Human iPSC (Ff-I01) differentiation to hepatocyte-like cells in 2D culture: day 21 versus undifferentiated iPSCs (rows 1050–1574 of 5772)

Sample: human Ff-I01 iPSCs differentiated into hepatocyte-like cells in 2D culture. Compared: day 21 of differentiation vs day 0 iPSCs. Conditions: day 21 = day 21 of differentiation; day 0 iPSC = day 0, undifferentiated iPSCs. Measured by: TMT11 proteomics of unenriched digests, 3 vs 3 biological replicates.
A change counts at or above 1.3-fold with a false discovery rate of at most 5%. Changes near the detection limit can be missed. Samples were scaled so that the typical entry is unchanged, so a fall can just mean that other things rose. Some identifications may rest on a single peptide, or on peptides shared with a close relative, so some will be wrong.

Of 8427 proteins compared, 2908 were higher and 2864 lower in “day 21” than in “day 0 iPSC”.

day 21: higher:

| gene | fold change | q |
| --- | --- | --- |
| MAN2B2 | 8.6-fold | 0.0006 |
| ITGA3 | 8.6-fold | 7e-05 |
| COL4A5 | 8.6-fold | 0.0006 |
| SPRYD7 | 8.6-fold | 9e-05 |
| INSR | 8.6-fold | 6e-05 |
| TYMP | 8.5-fold | 0.001 |
| ERICH5 | 8.5-fold | 0.0006 |
| TRIQK | 8.5-fold | 0.0001 |
| RAB11FIP3 | 8.4-fold | 5e-05 |
| SYNGR2 | 8.4-fold | 4e-05 |
| CIDEB | 8.4-fold | 0.002 |
| PTPRM | 8.4-fold | 6e-05 |
| SLC2A3 | 8.4-fold | 3e-05 |
| DSP | 8.4-fold | 2e-05 |
| TAPT1 | 8.4-fold | 7e-05 |
| DAB2 | 8.4-fold | 3e-05 |
| ADARB1 | 8.3-fold | 8e-05 |
| IFNGR1 | 8.3-fold | 0.0003 |
| HSPA5 | 8.3-fold | 2e-05 |
| LMBRD2 | 8.3-fold | 0.0001 |
| DCBLD1 | 8.2-fold | 0.002 |
| KIFC3 | 8.2-fold | 0.009 |
| RNF13 | 8.2-fold | 0.0001 |
| SLC49A4 | 8.2-fold | 0.0003 |
| PAPSS2 | 8.2-fold | 0.0001 |
| TMUB1 | 8.2-fold | 0.0002 |
| TXNDC11 | 8.2-fold | 0.0003 |
| SAR1B | 8.2-fold | 2e-05 |
| ERP44 | 8.2-fold | 2e-05 |
| ETFA | 8.1-fold | 3e-05 |
| ANXA4 | 8.1-fold | 6e-05 |
| SFXN3 | 8.1-fold | 0.0002 |
| COL4A2 | 8.1-fold | 0.002 |
| MFAP3 | 8.1-fold | 0.0001 |
| TBL2 | 8-fold | 2e-05 |
| PPIB | 8-fold | 2e-05 |
| PCSK5 | 8-fold | 0.0001 |
| MANF | 8-fold | 6e-05 |
| IL6ST | 8-fold | 0.0004 |
| MOSPD1 | 8-fold | 0.0003 |
| NUDT8 | 8-fold | 9e-05 |
| MMAA | 8-fold | 6e-05 |
| CEMIP2 | 8-fold | 3e-05 |
| OCLN | 7.9-fold | 4e-05 |
| NAGLU | 7.9-fold | 3e-05 |
| CHPT1 | 7.9-fold | 0.0003 |
| CAT | 7.9-fold | 3e-05 |
| PIGN | 7.9-fold | 9e-05 |
| TCEA3 | 7.9-fold | 7e-05 |
| LEMD2 | 7.8-fold | 3e-05 |
| DNAJC3 | 7.8-fold | 4e-05 |
| FBXO6 | 7.8-fold | 0.0002 |
| IKBIP | 7.8-fold | 6e-05 |
| PTP4A1 | 7.8-fold | 0.0001 |
| TMEM214 | 7.8-fold | 8e-05 |
| COMTD1 | 7.8-fold | 0.0002 |
| ARHGAP31 | 7.8-fold | 0.0003 |
| TOR1AIP1 | 7.8-fold | 4e-05 |
| HIP1R | 7.8-fold | 5e-05 |
| PROM1 | 7.7-fold | 5e-05 |
| ATP6V0A1 | 7.7-fold | 3e-05 |
| GALM | 7.7-fold | 0.0001 |
| MGAT1 | 7.7-fold | 3e-05 |
| SULT1A3 | 7.7-fold | 7e-05 |
| ABCB6 | 7.7-fold | 4e-05 |
| SLC25A44 | 7.7-fold | 0.0002 |
| CLN5 | 7.6-fold | 3e-05 |
| LMAN2 | 7.6-fold | 2e-05 |
| ST3GAL6 | 7.6-fold | 0.0001 |
| IFI30 | 7.6-fold | 5e-05 |
| CHDH | 7.6-fold | 4e-05 |
| LRRC8E | 7.6-fold | 0.0003 |
| TMEM179B | 7.6-fold | 0.0003 |
| RDH10 | 7.6-fold | 0.0005 |
| RMND1 | 7.6-fold | 3e-05 |
| HNF4A | 7.5-fold | 7e-05 |
| DIPK2A | 7.5-fold | 6e-05 |
| LOX | 7.5-fold | 0.003 |
| FAHD1 | 7.5-fold | 3e-05 |
| CISD2 | 7.5-fold | 3e-05 |
| ARL6IP5 | 7.5-fold | 5e-05 |
| RP2 | 7.5-fold | 9e-05 |
| SLC30A1 | 7.5-fold | 4e-05 |
| ENPEP | 7.4-fold | 3e-05 |
| BTN2A1 | 7.4-fold | 5e-05 |
| GCHFR | 7.4-fold | 0.0003 |
| ACSL4 | 7.4-fold | 4e-05 |
| ATP13A1 | 7.4-fold | 2e-05 |
| UGT2A3 | 7.4-fold | 0.02 |
| TRADD | 7.4-fold | 0.002 |
| HPN | 7.4-fold | 0.004 |
| COLGALT1 | 7.4-fold | 2e-05 |
| GSTM3 | 7.4-fold | 5e-05 |
| PREB | 7.4-fold | 5e-05 |
| ANTXR2 | 7.4-fold | 6e-05 |
| SGPP1 | 7.4-fold | 0.0002 |
| TMEM88 | 7.4-fold | 0.009 |
| MTDH | 7.4-fold | 3e-05 |
| S100A13 | 7.3-fold | 0.0001 |
| SMIM7 | 7.3-fold | 0.0004 |
| ATP1B1 | 7.3-fold | 6e-05 |
| MET | 7.3-fold | 0.0001 |
| HADHA | 7.3-fold | 2e-05 |
| BNIP3 | 7.2-fold | 0.002 |
| PVR | 7.2-fold | 0.002 |
| SCO2 | 7.2-fold | 4e-05 |
| LAMB1 | 7.2-fold | 4e-05 |
| WDFY3 | 7.2-fold | 0.0001 |
| TMEM87B | 7.2-fold | 6e-05 |
| C2orf72 | 7.2-fold | 5e-05 |
| PLPP6 | 7.1-fold | 0.0003 |
| ABCB10 | 7.1-fold | 9e-05 |
| TEX2 | 7.1-fold | 0.0002 |
| ABCC2 | 7.1-fold | 0.001 |
| LMNA | 7.1-fold | 3e-05 |
| HMOX2 | 7.1-fold | 3e-05 |
| PITX2 | 7.1-fold | 0.0006 |
| MARVELD3 | 7.1-fold | 0.002 |
| RNASEL | 7.1-fold | 0.001 |
| TMC4 | 7.1-fold | 0.0008 |
| C18orf32 | 7.1-fold | 0.0002 |
| RAB29 | 7.1-fold | 0.0001 |
| FAM8A1 | 7.1-fold | 0.0003 |
| CCDC40 | 7.1-fold | 0.0001 |
| ANTKMT | 7.1-fold | 0.0005 |
| RHOC | 7.1-fold | 0.0008 |
| ANXA9 | 7.1-fold | 0.003 |
| FER1L4 | 7-fold | 0.002 |
| PAOX | 7-fold | 0.0001 |
| ILVBL | 7-fold | 4e-05 |
| ALG1 | 7-fold | 4e-05 |
| DNAJC1 | 7-fold | 4e-05 |
| CHST13 | 7-fold | 0.0004 |
| DAD1 | 7-fold | 4e-05 |
| DAGLA | 7-fold | 0.0009 |
| SEC24A | 7-fold | 5e-05 |
| ZMPSTE24 | 7-fold | 4e-05 |
| ASRGL1 | 7-fold | 9e-05 |
| RNF170 | 7-fold | 0.0002 |
| ENDOD1 | 7-fold | 0.0002 |
| C1S | 7-fold | 0.0006 |
| H6PD | 6.9-fold | 3e-05 |
| ARL8B | 6.9-fold | 6e-05 |
| ACP2 | 6.9-fold | 2e-05 |
| PPM1L | 6.9-fold | 8e-05 |
| TMEM192 | 6.9-fold | 6e-05 |
| DIO3 | 6.9-fold | 0.0008 |
| SLC35B2 | 6.9-fold | 3e-05 |
| BCAP29 | 6.9-fold | 5e-05 |
| ASS1 | 6.9-fold | 8e-05 |
| CDIPT | 6.9-fold | 0.0001 |
| AQP3 | 6.9-fold | 0.0009 |
| GOLT1B | 6.9-fold | 0.0002 |
| SDF2L1 | 6.9-fold | 4e-05 |
| PLCE1 | 6.9-fold | 0.0009 |
| RPN1 | 6.8-fold | 2e-05 |
| STOML1 | 6.8-fold | 0.0002 |
| DECR1 | 6.8-fold | 5e-05 |
| ERG28 | 6.8-fold | 3e-05 |
| TMED9 | 6.8-fold | 4e-05 |
| MTCH2 | 6.8-fold | 3e-05 |
| NBEAL1 | 6.8-fold | 0.002 |
| PRCP | 6.8-fold | 2e-05 |
| PSAP | 6.8-fold | 2e-05 |
| B3GAT3 | 6.8-fold | 5e-05 |
| ADAM9 | 6.7-fold | 6e-05 |
| MGAT2 | 6.7-fold | 4e-05 |
| CUBN | 6.7-fold | 0.0009 |
| MBP | 6.7-fold | 0.002 |
| ORMDL2 | 6.7-fold | 0.0002 |
| XYLB | 6.7-fold | 0.0003 |
| DGAT2 | 6.7-fold | 0.002 |
| DHCR7 | 6.7-fold | 7e-05 |
| MCFD2 | 6.7-fold | 3e-05 |
| DHRS7B | 6.7-fold | 3e-05 |
| FUOM | 6.7-fold | 0.0001 |
| SCAP | 6.7-fold | 7e-05 |
| ABCD1 | 6.7-fold | 0.0003 |
| HOOK3 | 6.6-fold | 2e-05 |
| HSPA12A | 6.6-fold | 7e-05 |
| PNKD | 6.6-fold | 5e-05 |
| NPC1L1 | 6.6-fold | 0.0001 |
| SYTL5 | 6.6-fold | 0.0002 |
| EHBP1L1 | 6.6-fold | 0.0004 |
| ASL | 6.6-fold | 9e-05 |
| ENDOG | 6.6-fold | 0.0001 |
| SOAT2 | 6.5-fold | 0.001 |
| FAF2 | 6.5-fold | 4e-05 |
| TMEM97 | 6.5-fold | 7e-05 |
| COL1A1 | 6.5-fold | 4e-05 |
| FKBP9 | 6.5-fold | 6e-05 |
| SLC4A2 | 6.5-fold | 0.0002 |
| FTL | 6.5-fold | 4e-05 |
| AP5Z1 | 6.5-fold | 0.0007 |
| C19orf12 | 6.5-fold | 0.0002 |
| PGPEP1 | 6.5-fold | 0.0004 |
| MYO5B | 6.5-fold | 0.0004 |
| BET1L | 6.5-fold | 0.0001 |
| LMAN1 | 6.5-fold | 2e-05 |
| BMPR2 | 6.5-fold | 0.001 |
| ATP6V0D1 | 6.4-fold | 7e-05 |
| ANXA6 | 6.4-fold | 0.0001 |
| RNF121 | 6.4-fold | 0.0001 |
| HP1BP3 | 6.4-fold | 0.0003 |
| OXSM | 6.4-fold | 0.0001 |
| MTARC2 | 6.4-fold | 5e-05 |
| LZTS3 | 6.4-fold | 0.0003 |
| LMBRD1 | 6.4-fold | 7e-05 |
| MGST2 | 6.4-fold | 0.0001 |
| FDX1 | 6.4-fold | 6e-05 |
| SVIL | 6.4-fold | 3e-05 |
| VDAC1 | 6.4-fold | 4e-05 |
| SUMF2 | 6.4-fold | 3e-05 |
| RAB32 | 6.4-fold | 0.0003 |
| RALB | 6.3-fold | 0.0002 |
| NPC1 | 6.3-fold | 5e-05 |
| PDXDC1 | 6.3-fold | 3e-05 |
| SLC12A7 | 6.3-fold | 3e-05 |
| FLNB | 6.3-fold | 2e-05 |
| TMEM14C | 6.3-fold | 0.0002 |
| ITGA5 | 6.3-fold | 5e-05 |
| INTS6L | 6.3-fold | 0.0008 |
| GALT | 6.3-fold | 9e-05 |
| ALG13 | 6.3-fold | 0.0001 |
| MARVELD2 | 6.3-fold | 6e-05 |
| PRDX3 | 6.3-fold | 4e-05 |
| BTBD3 | 6.3-fold | 0.007 |
| MYORG | 6.3-fold | 0.0001 |
| SEMA4G | 6.3-fold | 0.002 |
| UBXN4 | 6.2-fold | 7e-05 |
| CAMK2D | 6.2-fold | 3e-05 |
| SLC33A1 | 6.2-fold | 0.0001 |
| UGT3A1 | 6.2-fold | 0.005 |
| GHDC | 6.2-fold | 0.0006 |
| GALC | 6.2-fold | 0.0001 |
| PRDX4 | 6.2-fold | 6e-05 |
| RHBDF1 | 6.2-fold | 0.0003 |
| DLAT | 6.2-fold | 4e-05 |
| SLC35A2 | 6.2-fold | 8e-05 |
| NNT | 6.2-fold | 5e-05 |
| PROSER2 | 6.2-fold | 0.0002 |
| SLC35B1 | 6.2-fold | 0.005 |
| SULT1A1 | 6.2-fold | 0.0002 |
| MYH14 | 6.2-fold | 5e-05 |
| ANO10 | 6.2-fold | 4e-05 |
| DKK4 | 6.2-fold | 0.0007 |
| SLC26A2 | 6.2-fold | 0.0003 |
| TMEM167B | 6.1-fold | 8e-05 |
| ATP5IF1 | 6.1-fold | 9e-05 |
| SLC38A10 | 6.1-fold | 0.0001 |
| CCPG1 | 6.1-fold | 0.008 |
| SSR4 | 6.1-fold | 5e-05 |
| ZFP36 | 6.1-fold | 0.001 |
| FADS1 | 6.1-fold | 7e-05 |
| SP7 | 6.1-fold | 0.02 |
| JAK1 | 6.1-fold | 7e-05 |
| SLC7A6 | 6.1-fold | 0.002 |
| PLCD1 | 6.1-fold | 6e-05 |
| DOLPP1 | 6.1-fold | 0.0007 |
| GPR108 | 6-fold | 0.001 |
| DMD | 6-fold | 5e-05 |
| OAT | 6-fold | 4e-05 |

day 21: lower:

| symbol | fold change | q |
| --- | --- | --- |
| KDM2B | 5-fold | 0.0004 |
| RFC5 | 5-fold | 4e-05 |
| SMARCAD1 | 5-fold | 9e-05 |
| THAP4 | 5-fold | 0.007 |
| ATF7IP | 5-fold | 6e-05 |
| NSMAF | 5-fold | 0.01 |
| PHF21A | 5-fold | 0.0004 |
| POLR1H | 5-fold | 0.001 |
| HSPA2 | 5-fold | 0.0001 |
| RNF220 | 5-fold | 0.0004 |
| NFATC2IP | 5-fold | 0.0002 |
| SSB | 4.9-fold | 4e-05 |
| DNMT3A | 4.9-fold | 4e-05 |
| MND1 | 4.9-fold | 0.0008 |
| SPIN2B | 4.9-fold | 0.01 |
| PFN2 | 4.9-fold | 5e-05 |
| NBEA | 4.9-fold | 0.004 |
| RNF2 | 4.9-fold | 5e-05 |
| WBP2 | 4.9-fold | 0.007 |
| IQGAP3 | 4.9-fold | 0.0001 |
| RBBP4 | 4.9-fold | 4e-05 |
| GLMN | 4.9-fold | 0.0002 |
| APBA2 | 4.9-fold | 0.01 |
| HSP90AB1 | 4.9-fold | 9e-05 |
| IFT27 | 4.9-fold | 0.0003 |
| LMO4 | 4.9-fold | 0.0009 |
| YTHDF2 | 4.9-fold | 0.0002 |
| ANTXR1 | 4.9-fold | 0.006 |
| UBE3D | 4.9-fold | 0.002 |
| CCDC88A | 4.9-fold | 0.0001 |
| FUS | 4.9-fold | 4e-05 |
| EYA3 | 4.9-fold | 0.0004 |
| TTLL12 | 4.9-fold | 9e-05 |
| CBWD2 | 4.9-fold | 0.0002 |
| NSD2 | 4.9-fold | 6e-05 |
| NLGN4X | 4.9-fold | 0.0007 |
| DNAL1 | 4.8-fold | 0.0003 |
| PDCD5 | 4.8-fold | 0.0002 |
| TRMT112 | 4.8-fold | 0.0001 |
| DPYSL5 | 4.8-fold | 0.0002 |
| FEN1 | 4.8-fold | 0.003 |
| FKBP5 | 4.8-fold | 7e-05 |
| SET | 4.8-fold | 0.0003 |
| ZNF574 | 4.8-fold | 0.003 |
| CYP2S1 | 4.8-fold | 0.0003 |
| BCCIP | 4.8-fold | 0.0002 |
| OGFOD1 | 4.8-fold | 9e-05 |
| XPOT | 4.8-fold | 0.0004 |
| WFIKKN1 | 4.7-fold | 0.001 |
| RPGRIP1L | 4.7-fold | 0.001 |
| NSMCE3 | 4.7-fold | 0.0002 |
| PHAX | 4.7-fold | 9e-05 |
| NUDCD2 | 4.7-fold | 0.0001 |
| ZC4H2 | 4.7-fold | 0.008 |
| ANKRD10 | 4.7-fold | 0.0009 |
| RPAIN | 4.7-fold | 0.0003 |
| PROSER1 | 4.7-fold | 0.0003 |
| RAD51 | 4.7-fold | 0.0006 |
| ANP32A | 4.7-fold | 0.0001 |
| BRAT1 | 4.7-fold | 0.0001 |
| PKMYT1 | 4.7-fold | 0.002 |
| UROD | 4.7-fold | 5e-05 |
| DTWD1 | 4.7-fold | 0.006 |
| SETMAR | 4.7-fold | 0.0002 |
| UCK2 | 4.7-fold | 0.0001 |
| RIF1 | 4.7-fold | 0.0001 |
| EIF4EBP2 | 4.7-fold | 0.0002 |
| PRPSAP1 | 4.7-fold | 0.0001 |
| TTI1 | 4.7-fold | 0.0002 |
| SAE1 | 4.7-fold | 0.0001 |
| POLI | 4.7-fold | 0.0002 |
| ALDOA | 4.6-fold | 0.0002 |
| TTF2 | 4.6-fold | 0.0003 |
| NSMCE4A | 4.6-fold | 0.0001 |
| NAB2 | 4.6-fold | 0.0003 |
| AAMP | 4.6-fold | 0.0002 |
| PTGES3 | 4.6-fold | 0.0001 |
| NCDN | 4.6-fold | 0.0002 |
| DCLK1 | 4.6-fold | 0.0005 |
| GMEB2 | 4.6-fold | 0.0003 |
| GPI | 4.6-fold | 0.0004 |
| HSP90AB2P | 4.6-fold | 0.0001 |
| FUBP1 | 4.6-fold | 4e-05 |
| PRMT1 | 4.6-fold | 4e-05 |
| EHMT1 | 4.6-fold | 0.0001 |
| PAFAH1B3 | 4.6-fold | 0.0001 |
| GIPC3 | 4.6-fold | 0.02 |
| R3HDM1 | 4.6-fold | 0.001 |
| TATDN1 | 4.6-fold | 6e-05 |
| RAD51D | 4.6-fold | 0.006 |
| PKIG | 4.6-fold | 0.0007 |
| CCDC61 | 4.6-fold | 0.001 |
| POLE | 4.6-fold | 0.0007 |
| UBA3 | 4.6-fold | 0.0001 |
| ZNF496 | 4.6-fold | 0.006 |
| MRNIP | 4.5-fold | 0.002 |
| RFX7 | 4.5-fold | 0.05 |
| GABPA | 4.5-fold | 0.0002 |
| AFM | 4.5-fold | 0.0001 |
| KDM3B | 4.5-fold | 5e-05 |
| QTRT2 | 4.5-fold | 0.0002 |
| SAP30 | 4.5-fold | 0.0006 |
| SPAG7 | 4.5-fold | 0.0002 |
| GTF2A1 | 4.5-fold | 0.0003 |
| HAUS3 | 4.5-fold | 0.0001 |
| PPM1G | 4.5-fold | 0.0001 |
| ZNF286A | 4.5-fold | 0.002 |
| METTL5 | 4.5-fold | 0.0002 |
| NAE1 | 4.5-fold | 0.0003 |
| PDK1 | 4.5-fold | 8e-05 |
| PRNPIP | 4.4-fold | 0.0001 |
| PRMT3 | 4.4-fold | 0.0001 |
| TUBB | 4.4-fold | 0.0002 |
| BOD1 | 4.4-fold | 0.0001 |
| SMARCC1 | 4.4-fold | 4e-05 |
| RAD18 | 4.4-fold | 0.0007 |
| GEMIN5 | 4.4-fold | 6e-05 |
| ATG4B | 4.4-fold | 0.0001 |
| FTO | 4.4-fold | 0.0002 |
| ATRIP | 4.4-fold | 0.0007 |
| RUVBL2 | 4.4-fold | 6e-05 |
| CDCA8 | 4.4-fold | 0.0001 |
| DNMT1 | 4.4-fold | 8e-05 |
| SNCA | 4.4-fold | 0.0002 |
| AGTPBP1 | 4.4-fold | 0.0002 |
| SRPK1 | 4.4-fold | 8e-05 |
| PKNOX1 | 4.4-fold | 0.0002 |
| ARID2 | 4.4-fold | 0.0001 |
| ORAOV1 | 4.4-fold | 0.01 |
| KBTBD2 | 4.4-fold | 0.005 |
| TARS1 | 4.4-fold | 0.0001 |
| WDR76 | 4.3-fold | 0.01 |
| KIF23 | 4.3-fold | 0.0002 |
| PIAS1 | 4.3-fold | 0.0002 |
| TRIT1 | 4.3-fold | 0.0006 |
| TTC27 | 4.3-fold | 0.0001 |
| HIRIP3 | 4.3-fold | 0.0009 |
| STAT5A | 4.3-fold | 0.002 |
| MBTD1 | 4.3-fold | 0.02 |
| PRPSAP2 | 4.3-fold | 0.0001 |
| NRP2 | 4.3-fold | 0.0007 |
| ASNS | 4.3-fold | 0.0001 |
| IMPACT | 4.3-fold | 0.0004 |
| CUZD1 | 4.3-fold | 0.009 |
| LTV1 | 4.3-fold | 0.0001 |
| IMPA1 | 4.3-fold | 0.0002 |
| NTPCR | 4.3-fold | 9e-05 |
| RBM12 | 4.3-fold | 6e-05 |
| NOB1 | 4.3-fold | 0.0002 |
| XPO4 | 4.3-fold | 0.0002 |
| CTTNBP2 | 4.3-fold | 0.0004 |
| AXL | 4.3-fold | 0.03 |
| TRIM28 | 4.3-fold | 6e-05 |
| PSME3IP1 | 4.3-fold | 0.0001 |
| SH3BGRL | 4.3-fold | 0.0002 |
| EXOSC5 | 4.3-fold | 9e-05 |
| APITD1 | 4.3-fold | 0.008 |
| NLE1 | 4.2-fold | 7e-05 |
| TKT | 4.2-fold | 0.0004 |
| SRSF5 | 4.2-fold | 8e-05 |
| ALDH1B1 | 4.2-fold | 0.0002 |
| PLCB3 | 4.2-fold | 8e-05 |
| CBX3 | 4.2-fold | 5e-05 |
| ZNF519 | 4.2-fold | 0.01 |
| DHX57 | 4.2-fold | 0.0001 |
| HYPK | 4.2-fold | 0.0002 |
| ANK2 | 4.2-fold | 0.0002 |
| BICD1 | 4.2-fold | 0.003 |
| NUDCD1 | 4.2-fold | 9e-05 |
| SELENOH | 4.2-fold | 0.0001 |
| QRICH1 | 4.2-fold | 0.0002 |
| NACA | 4.2-fold | 0.0002 |
| GEMIN2 | 4.2-fold | 0.0001 |
| POLR1G | 4.2-fold | 0.0002 |
| TBC1D4 | 4.2-fold | 0.0003 |
| PPP5C | 4.2-fold | 0.0002 |
| DPH5 | 4.2-fold | 0.0002 |
| BLVRA | 4.1-fold | 0.0002 |
| RBCK1 | 4.1-fold | 0.02 |
| RTF1 | 4.1-fold | 0.0001 |
| SLBP | 4.1-fold | 0.001 |
| DPYSL2 | 4.1-fold | 0.0003 |
| IMPDH2 | 4.1-fold | 8e-05 |
| KIF1A | 4.1-fold | 0.0002 |
| ORC4 | 4.1-fold | 0.002 |
| DUSP16 | 4.1-fold | 0.006 |
| NAA15 | 4.1-fold | 7e-05 |
| DIMT1 | 4.1-fold | 0.0002 |
| TRIM37 | 4.1-fold | 0.002 |
| CUEDC2 | 4.1-fold | 0.002 |
| NAA50 | 4.1-fold | 0.0001 |
| DTNB | 4.1-fold | 0.0009 |
| YWHAQ | 4-fold | 0.0001 |
| RGPD5 | 4-fold | 0.01 |
| POLA1 | 4-fold | 0.006 |
| DPP10 | 4-fold | 0.01 |
| RPAP2 | 4-fold | 0.001 |
| TTC4 | 4-fold | 0.0002 |
| ANKRD16 | 4-fold | 0.01 |
| PRC1 | 4-fold | 0.0002 |
| HAPSTR1 | 4-fold | 0.001 |
| LUC7L | 4-fold | 0.0007 |
| PREPL | 4-fold | 9e-05 |
| XPO7 | 4-fold | 0.0001 |
| ATXN7L3B | 4-fold | 0.0004 |
| SNAP47 | 4-fold | 0.01 |
| COPG2 | 4-fold | 7e-05 |
| KIF5C | 4-fold | 0.0004 |
| ABCE1 | 4-fold | 0.0001 |
| CEP41 | 4-fold | 0.0005 |
| TBL3 | 4-fold | 0.0001 |
| SZRD1 | 4-fold | 0.002 |
| PYGM | 4-fold | 0.009 |
| LRRC40 | 4-fold | 0.0003 |
| LARS1 | 4-fold | 5e-05 |
| ZFAND5 | 4-fold | 0.0003 |
| ADNP2 | 4-fold | 0.001 |
| EEF1AKMT2 | 4-fold | 0.009 |
| TPP2 | 4-fold | 0.0001 |
| THAP11 | 4-fold | 0.0002 |
| POMP | 3.9-fold | 0.0003 |
| SIX5 | 3.9-fold | 0.001 |
| TIGAR | 3.9-fold | 0.0003 |
| ORC5 | 3.9-fold | 0.0004 |
| METTL16 | 3.9-fold | 0.0001 |
| NTHL1 | 3.9-fold | 0.0004 |
| TTC1 | 3.9-fold | 0.0001 |
| SLC6A8 | 3.9-fold | 0.001 |
| HDAC2 | 3.9-fold | 0.0001 |
| EIF1B | 3.9-fold | 0.001 |
| OSCP1 | 3.9-fold | 0.003 |
| UBXN7 | 3.9-fold | 8e-05 |
| RRM2B | 3.9-fold | 0.0007 |
| PCYT1B | 3.9-fold | 0.009 |
| GTF2I | 3.9-fold | 7e-05 |
| HLTF | 3.9-fold | 0.0002 |
| AARSD1 | 3.9-fold | 0.0002 |
| PPP1R35 | 3.9-fold | 0.009 |
| ZMYM4 | 3.9-fold | 9e-05 |
| UBE2I | 3.9-fold | 7e-05 |
| MED30 | 3.9-fold | 0.0006 |
| MRFAP1 | 3.9-fold | 0.0003 |
| KLF16 | 3.9-fold | 0.0007 |
| MAD2L2 | 3.9-fold | 0.02 |
| L3MBTL2 | 3.9-fold | 0.003 |
| NUMA1 | 3.9-fold | 0.0003 |
| DEK | 3.9-fold | 7e-05 |
| SLAIN1 | 3.9-fold | 0.004 |
| USP28 | 3.9-fold | 0.0002 |
| DNAAF2 | 3.9-fold | 0.001 |
| KATNIP | 3.9-fold | 0.002 |
| TUBE1 | 3.9-fold | 0.03 |
| DNAJC9 | 3.9-fold | 0.0002 |
| ILRUN | 3.9-fold | 0.0004 |
| ORC6 | 3.9-fold | 0.001 |
| PNISR | 3.9-fold | 0.0003 |
| CEP162 | 3.9-fold | 0.02 |
| GNPNAT1 | 3.9-fold | 0.0008 |
| TOP2B | 3.9-fold | 0.0001 |
| DTD1 | 3.9-fold | 0.002 |
| RIOK2 | 3.8-fold | 0.0004 |
| YARS1 | 3.8-fold | 0.0002 |
| ZNF696 | 3.8-fold | 0.004 |